S100A16 (Protein S100-A16), Homo sapiens (entries 1 to 254 of 762)

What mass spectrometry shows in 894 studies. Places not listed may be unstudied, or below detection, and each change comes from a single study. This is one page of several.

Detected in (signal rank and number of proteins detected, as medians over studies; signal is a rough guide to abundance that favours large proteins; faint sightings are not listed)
induced hepatocytes | no. 53 of 5900 (1 study)
esophageal epithelium | no. 50 of 2500 (1 study)
skin organoid epidermis | no. 99 of 7100 (1 study)
epidermis of skin equivalent | no. 79 of 3700 (1 study)
bronchial epithelial cells (Homo sapiens with Severe acute respiratory syndrome-related coronavirus) | no. 100 of 5400 (1 study)
bronchial epithelial cells (Homo sapiens with Severe acute respiratory syndrome coronavirus 2) | no. 120 of 5400 (1 study)
bronchial epithelial cells | no. 99 of 3700 (3 studies, 86 to 160)
alveolar type 2 epithelial cells | no. 90 of 2600 (1 study)
organotypic epidermis | no. 150 of 6700 (1 study)
HGEK-16 gingival keratinocytes (Homo sapiens with Aggregatibacter actinomycetemcomitans) | no. 120 of 3300 (1 study)
SK-BR-3 cells | no. 160 of 5600 (3 studies, 110 to 820)
hepatocyte-like cells | no. 130 of 3300 (1 study)
HGEK-16 gingival keratinocytes (Homo sapiens with Aggregatibacter aphrophilus) | no. 130 of 3300 (1 study)
head and neck squamous cell carcinoma tumor | no. 220 of 9200 (1 study)
HGEK-16 gingival keratinocytes (Homo sapiens with Aggregatibacter aphrophilus with Aggregatibacter actinomycetemcomitans) | no. 150 of 3300 (1 study)
lung microvascular endothelial cells | no. 180 of 4600 (1 study)
HGEK-16 gingival keratinocytes | no. 160 of 3100 (1 study)
intestinal epithelial cell monolayers | no. 230 of 5500 (1 study)
hepatic progenitor cells | no. 190 of 3400 (1 study)
stratum corneum | no. 200 of 3500 (1 study)
MCF10A cells | no. 200 of 3400 (11 studies, middle half 140 to 290)
CuFi-5 cells | no. 220 of 3700 (1 study)
PEO1 cells | no. 280 of 6300 (1 study)
buccal epithelial cells | no. 77 of 440 (1 study)
143B cells | no. 270 of 4500 (1 study)
epidermis | no. 150 of 1400 (4 studies, 98 to 870)
N/TERT-1 keratinocytes | no. 350 of 6900 (1 study)
BxPC-3 cells | no. 250 of 3300 (3 studies, 250 to 590)
MFM223 and MDA-MB-231 cells | no. 360 of 6900 (1 study)
HMEC-1 cells | no. 250 of 3300 (1 study)
HPDE cells | no. 220 of 2500 (1 study)
RCC4 cells | no. 370 of 6300 (1 study)
N/TERT keratinocytes | no. 320 of 4700 (1 study)
gingiva | no. 180 of 1400 (1 study)
pancreatic ductal adenocarcinoma xenograft (Homo sapiens with Mus musculus) | no. 250 of 2800 (1 study)
epidermal keratinocytes | no. 260 of 2900 (3 studies, 110 to 730)
jejunal enteroids | no. 440 of 6700 (1 study)
esophagus | no. 290 of 2800 (6 studies, 56 to 3200)
LS180 cells | no. 570 of 11000 (1 study)
keratinocytes | no. 360 of 4200 (5 studies, 69 to 550)
3D intestinal model | no. 180 of 1100 (1 study)
dental plaque (microbial community with Homo sapiens) | no. 280 of 2500 (1 study)
enteroids | no. 460 of 6300 (1 study)
3D intestinal model (Homo sapiens with Entamoeba histolytica) | no. 220 of 1200 (1 study)
myoblasts (Homo sapiens with Zika virus) | no. 370 of 3300 (1 study)
brain endothelial cells | no. 600 of 8500 (1 study)
dermal lymphatic endothelial cells | no. 450 of 4600 (1 study)
EGI-1 cells | no. 510 of 5800 (1 study)
lung endothelial cells | no. 630 of 8500 (1 study)
H1975 cells | no. 380 of 3000 (1 study)
breast milk | no. 150 of 460 (1 study)
SKOV3-IP1 cells | no. 560 of 6300 (1 study)
low-grade serous ovarian carcinoma cell lines | no. 530 of 5500 (1 study)
liver endothelial cells | no. 660 of 8400 (1 study)
aortic smooth muscle cells | no. 520 of 5300 (1 study)
HSC-6 cells | no. 410 of 3200 (1 study)
PANC-1 and stellate cell co-culture | no. 350 of 2200 (1 study)
endothelial colony forming cells | no. 680 of 8300 (1 study)
HaCaT cells | no. 380 of 2500 (9 studies, middle half 240 to 650)
granulosa cells | no. 480 of 4000 (4 studies, 370 to 550)
kidney endothelial cells | no. 710 of 8500 (1 study)
intracellular in epithelial cells (Pseudomonas aeruginosa with Homo sapiens) | no. 530 of 4200 (1 study)
A375R cells | no. 610 of 5600 (1 study)
PC-3 cells | no. 680 of 6600 (8 studies, middle half 620 to 1100)
jejunal enterocytes | no. 660 of 6200 (1 study)
patient-derived glioblastoma cells | no. 540 of 4100 (1 study)
DKFZ-BT40 cells | no. 630 of 5600 (1 study)
MDA-MB-415 cells | no. 540 of 4000 (1 study)
HSMM-C3 cells | no. 540 of 4100 (1 study)
hair shaft | no. 180 of 440 (1 study)
BLM cells | no. 750 of 7700 (1 study)
cardiac endothelial cells | no. 790 of 8400 (1 study)
HFF-1 cells (Homo sapiens with Monkeypox virus) | no. 480 of 3000 (1 study)
pancreatic stroma | no. 390 of 2000 (1 study)
epithelial cells | no. 470 of 2900 (1 study)
blood outgrowth endothelial cells | no. 800 of 8300 (1 study)
limbal epithelial stem cells | no. 570 of 4100 (1 study)
KGN cells | no. 570 of 4100 (3 studies, 270 to 710)
KM12 cells | no. 740 of 6700 (1 study)
gingival crevicular fluid (Homo sapiens with microbial community) | no. 460 of 2500 (1 study)
LN-229 cells | no. 300 of 1100 (1 study)
CFPAC-1 cells | no. 440 of 2200 (2 studies, 420 to 450)
A431 cells | no. 740 of 6200 (4 studies, 430 to 970)
AGS cells | no. 680 of 5300 (3 studies, 590 to 1700)
intracranial artery | no. 190 of 420 (1 study)
HUVEC-CS cells | no. 730 of 5900 (1 study)
intestinal organoid monolayers (Homo sapiens with microbial community) | no. 760 of 6300 (1 study)
SK-MEL-147 cells | no. 870 of 8000 (1 study)
amniotic fluid cells | no. 470 of 2200 (2 studies, 39 to 890)
synovial fibroblasts | no. 640 of 4100 (2 studies, 170 to 1100)
meibomian gland carcinoma cells | no. 620 of 3800 (1 study)
duodenum | no. 370 of 1300 (2 studies, 110 to 630)
HPAF-II cells | no. 530 of 2700 (3 studies, 160 to 710)
MD55A3 cells | no. 900 of 7700 (1 study)
colorectal cancer organoids | no. 820 of 6200 (3 studies, 710 to 1900)
dermal fibroblasts | no. 760 of 5300 (10 studies, middle half 590 to 1300)
PSN1 cells | no. 990 of 8900 (1 study)
HUVEC | no. 840 of 6300 (6 studies, 530 to 2000)
T24 cells | no. 710 of 4400 (4 studies, 500 to 2800)
HCC1937 cells | no. 690 of 4100 (1 study)
Panc 10.05 cells | no. 820 of 5500 (1 study)
RPTEC/TERT1 cells | no. 640 of 3300 (2 studies, 570 to 710)
BEAS-2B cells | no. 560 of 2500 (3 studies, 430 to 1200)
gastric cancer cell lines | no. 970 of 7500 (1 study)
Hs68 cells | no. 380 of 1200 (1 study)
EBC-1 cells | no. 800 of 5000 (2 studies, 600 to 990)
OVCAR-8 cells | no. 900 of 6000 (1 study)
coronary artery endothelial cells | no. 720 of 3900 (4 studies, 560 to 770)
uterine fluid | no. 570 of 2400 (1 study)
RERF-LC-KJ cells | no. 660 of 3300 (1 study)
RPE1 cells | no. 720 of 3800 (4 studies, 410 to 880)
MCF-7 cells | no. 760 of 4200 (33 studies, middle half 390 to 1200)
coronary artery smooth muscle cells | no. 700 of 3600 (2 studies, 620 to 780)
nasal epithelium ALI culture (Homo sapiens with Severe acute respiratory syndrome coronavirus 2) | no. 770 of 4300 (1 study)
H1944 cells | no. 610 of 2700 (1 study)
cervix | no. 250 of 460 (1 study)
arterial media | no. 300 of 670 (1 study)
choroid plexus organoids | no. 940 of 6300 (1 study)
amnion | no. 540 of 2100 (1 study)
saliva (microbial community with Homo sapiens) | no. 420 of 1200 (2 studies, 320 to 530)
hCMEC/D3 cells | no. 890 of 5500 (2 studies, 820 to 960)
inner limiting membrane | no. 310 of 670 (1 study)
OVCAR-3 cells | no. 1000 of 7300 (3 studies, 670 to 2400)
SK-OV-3 cells | no. 760 of 3900 (5 studies, 400 to 2000)
brown adipocytes | no. 670 of 3100 (1 study)
A431/CCKBR cells | no. 730 of 3500 (1 study)
DKFZ-BT66 cells | no. 930 of 5700 (1 study)
jejunal mucosa | no. 990 of 6400 (1 study)
bone marrow mesenchymal progenitor cells | no. 730 of 3500 (1 study)
MDA-MB-468 cells | no. 930 of 5600 (5 studies, 720 to 1300)
ovarian tumor | no. 1100 of 7300 (3 studies, 800 to 1700)
internal thoracic artery endothelial cells | no. 690 of 3000 (1 study)
pancreatic tumor | no. 900 of 5100 (4 studies, 740 to 1900)
tonsil | no. 760 of 3600 (2 studies, 460 to 1100)
HPAC cells | no. 620 of 2400 (3 studies, 520 to 1300)
aortic endothelial cells | no. 1000 of 6100 (2 studies, 820 to 1200)
luminal progenitor cells | no. 970 of 5800 (1 study)
intestine | no. 590 of 2200 (1 study)
bone marrow mesenchymal stromal cells | no. 980 of 5800 (1 study)
DU145 cells | no. 1000 of 6200 (2 studies, 650 to 1400)
SW48 cells | no. 750 of 3400 (1 study)
myoblasts | no. 670 of 2700 (2 studies, 380 to 960)
A375 cells | no. 990 of 5600 (16 studies, middle half 730 to 1700)
ocular surface | no. 530 of 1600 (1 study)
AsPC-1 cells | no. 840 of 4000 (3 studies, 840 to 2800)
vagina (microbial community with Homo sapiens) | no. 310 of 520 (1 study)
DLD-1 cells | no. 870 of 4200 (8 studies, middle half 690 to 1000)
nasal epithelium ALI culture | no. 880 of 4300 (1 study)
PL45 cells | no. 670 of 2500 (1 study)
skeletal muscle myotubes | no. 790 of 3400 (2 studies, 760 to 820)
liver sinusoidal endothelial cells | no. 1100 of 6800 (1 study)
BT-474 cells | no. 1000 of 5800 (4 studies, 450 to 2800)
A549-ACE2 cells (Homo sapiens with Severe acute respiratory syndrome coronavirus 2) | no. 1000 of 5700 (1 study)
SCC-25 cells | no. 790 of 3300 (1 study)
urothelial cells (Homo sapiens with BK polyomavirus) | no. 1200 of 7500 (1 study)
myotubes | no. 700 of 2500 (3 studies, 350 to 1100)
pancreatic duct-like organoids | no. 1000 of 5200 (2 studies, 340 to 1700)
HFF-1 cells | no. 960 of 4700 (4 studies, 440 to 1100)
HBEC3-KT cells | no. 960 of 4600 (1 study)
A549-ACE2 cells (Homo sapiens with Severe acute respiratory syndrome-related coronavirus) | no. 1100 of 5700 (1 study)
RT-112 cells | no. 720 of 2600 (2 studies, 230 to 1200)
A549-ACE2 cells | no. 1100 of 5700 (1 study)
Capan-2 cells | no. 700 of 2400 (3 studies, 650 to 1500)
urothelial cells | no. 1300 of 7500 (1 study)
nasal secretions | no. 540 of 1400 (1 study)
gastric tumor tissue | no. 560 of 1500 (1 study)
sputum | no. 620 of 1800 (3 studies, 150 to 1500)
colon organoids | no. 1000 of 4800 (2 studies, 260 to 1800)
LS1034 cells | no. 1300 of 7900 (1 study)
H292 cells | no. 600 of 1700 (1 study)
adipose-derived stem cells | no. 820 of 3100 (1 study)
pancreatic cancer cell lines | no. 880 of 3500 (1 study)
HT-29 cells | no. 1300 of 7100 (6 studies, 760 to 4200)
Hs 766T cells | no. 730 of 2400 (2 studies, 600 to 870)
blastocyst | no. 1100 of 5800 (1 study)
pancreatic ductal adenocarcinoma cells | no. 570 of 1400 (1 study)
endometrium | no. 950 of 4000 (1 study)
Caki-2 cells | no. 860 of 3300 (1 study)
hepatic stellate cells | no. 1200 of 6400 (1 study)
QH cells | no. 900 of 3500 (1 study)
umbilical vein endothelial cells | no. 980 of 4100 (6 studies, 550 to 1200)
SCaBER cells | no. 1100 of 5400 (1 study)
pancreatic stellate cells | no. 790 of 2600 (2 studies, 300 to 1300)
cultured adipocytes | no. 1200 of 6000 (1 study)
skin | no. 670 of 1900 (14 studies, middle half 370 to 1100)
MDA-MB-436 cells | no. 630 of 1600 (1 study)
pancreatic cancer cells | no. 1300 of 7000 (2 studies, 1000 to 1600)
epiretinal membrane | no. 530 of 1200 (1 study)
inner foreskin | no. 380 of 580 (1 study)
SCC61 cells | no. 900 of 3300 (1 study)
U-87 MG cells | no. 1300 of 7400 (3 studies, 1200 to 1900)
colon cancer cells | no. 1200 of 6100 (1 study)
stem cell-derived islets | no. 1100 of 4700 (1 study)
BJ-5ta cells | no. 1300 of 6400 (1 study)
olfactory neuroepithelial cells | no. 860 of 2900 (1 study)
BT40 cells | no. 1100 of 4600 (1 study)
patient-derived tumoroids | no. 1300 of 6600 (1 study)
Tig120 fibroblasts | no. 940 of 3500 (1 study)
SiHa cells (Homo sapiens with Human papillomavirus type 16) | no. 1000 of 3900 (1 study)
OKF6/TERT1 cells | no. 1000 of 4100 (1 study)
outer foreskin | no. 400 of 600 (1 study)
iPSC-derived myoblasts | no. 1200 of 5700 (1 study)
air-liquid interface bronchial epithelial cultures (Homo sapiens with Rhinovirus C) | no. 710 of 1900 (1 study)
NCI-H1975 cells | no. 1500 of 7900 (1 study)
cholangiocytes | no. 1400 of 7500 (1 study)
HFF-1 cells (Homo sapiens with Human betaherpesvirus 5) | no. 1200 of 5100 (1 study)
1321N1 cells | no. 1700 of 11000 (1 study)
urine | no. 770 of 2100 (4 studies, 330 to 1500)
tumor interstitial fluid | no. 790 of 2200 (1 study)
brain microvascular endothelial cells | no. 1200 of 4900 (5 studies, 460 to 1300)
NUGC-4 cells | no. 810 of 2300 (1 study)
trophectoderm-like cells | no. 1600 of 8600 (1 study)
AC16 cells | no. 1400 of 6500 (2 studies, 960 to 1700)
KYSE-270 cells | no. 1500 of 8300 (1 study)
HT-1080 cells | no. 1200 of 5000 (5 studies, 630 to 2800)
HMC3 cells | no. 1500 of 8100 (2 studies, 910 to 2100)
skin dermal-epidermal junction | no. 520 of 920 (1 study)
dermal microvascular endothelial cells | no. 1400 of 6700 (2 studies, 650 to 2200)
transplanted colon organoids | no. 1200 of 4700 (1 study)
ReN-derived astrocytes | no. 830 of 2300 (1 study)
A549 cells (Homo sapiens with Severe acute respiratory syndrome coronavirus 2) | no. 1200 of 4500 (3 studies, 1100 to 3700)
SQ20B cells | no. 980 of 3200 (1 study)
proximal tubular epithelial cells | no. 1400 of 6400 (1 study)
colon goblet cells | no. 1400 of 6800 (1 study)
OE33 cells | no. 1200 of 4600 (2 studies, 1100 to 1200)
LS174T cells | no. 1200 of 4700 (2 studies, 660 to 1700)
endothelial cells | no. 1200 of 4300 (1 study)
frontal cortex | no. 1100 of 4100 (3 studies, 920 to 4300)
skeletal muscle fibers | no. 830 of 2200 (7 studies, 290 to 1700)
tubulointerstitium | no. 650 of 1300 (1 study)
JSQ-3 cells | no. 1000 of 3300 (1 study)
differentiated neural progenitor cells | no. 1400 of 5900 (1 study)
kidney tubular epithelial cells | no. 1800 of 9200 (1 study)
lung adenocarcinoma cells | no. 1600 of 7100 (2 studies, 1400 to 1700)
Caki-1 cells | no. 980 of 2800 (2 studies, 700 to 1300)
glomeruli | no. 750 of 1600 (3 studies, 260 to 3700)
podocytes | no. 970 of 2700 (2 studies, 940 to 1000)
lung tumor | no. 1200 of 4100 (4 studies, 1100 to 3200)
EA.hy926 cells | no. 1700 of 7900 (2 studies, 1200 to 2200)
honeycomb cyst airway | no. 1100 of 3500 (1 study)
tumor pericytes | no. 1400 of 5600 (1 study)
KM12SM cells | no. 1600 of 6700 (1 study)
LM3 cells | no. 1400 of 5300 (1 study)
aortic valve | no. 1200 of 3800 (1 study)
A549 cells (Homo sapiens with Influenza A virus) | no. 1600 of 7100 (4 studies, 720 to 4600)
SUIT-2 cells | no. 930 of 2300 (2 studies, 930 to 940)
skin fibroblasts | no. 1200 of 4100 (8 studies, middle half 790 to 1700)
alveoli | no. 730 of 1400 (1 study)
RKO cells | no. 1500 of 5900 (7 studies, 420 to 2800)
proximal colon | no. 770 of 1600 (1 study)
endometrial stromal cells | no. 700 of 1300 (1 study)
HCT116 cells | no. 1500 of 5400 (31 studies, middle half 980 to 1800)
colon | no. 1300 of 4400 (6 studies, 890 to 2800)
ACHN cells | no. 1200 of 3400 (1 study)